rpl18a (Large ribosomal subunit protein eL20) in Danio rerio

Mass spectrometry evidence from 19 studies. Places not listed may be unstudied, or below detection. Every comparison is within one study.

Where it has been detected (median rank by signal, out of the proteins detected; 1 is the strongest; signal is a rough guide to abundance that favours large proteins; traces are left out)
• larval trunk — rank 82 of 5700 (1 study)
• liver — rank 97 of 5200 (1 study)
• telencephalon — rank 40 of 700 (1 study)
• PAC2 cells — rank 150 of 6400 (1 study)
• tectum and habenula — rank 57 of 720 (1 study)
• embryo — rank 250 of 5700 (2 studies, 88 to 420)
• endothelial cells — rank 180 of 2000 (1 study)
• larva — rank 200 of 1300 (3 studies, 110 to 280)
• retina — rank 330 of 1300 (1 study)
• brain — rank 340 of 800 (1 study)
• ventricle — rank 850 of 5000 (1 study)
• atrium — rank 930 of 5300 (1 study)
• heart atrium — rank 570 of 830 (1 study)
• sperm — rank 1400 of 4700 (1 study)
• gastrointestinal tract — rank 870 of 1700 (1 study)
• eye — rank 890 of 1700 (2 studies, 340 to 1400)

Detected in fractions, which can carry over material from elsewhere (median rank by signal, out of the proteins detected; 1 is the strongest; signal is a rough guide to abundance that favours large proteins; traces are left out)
• lens, cortex — rank 330 of 1600 (1 study)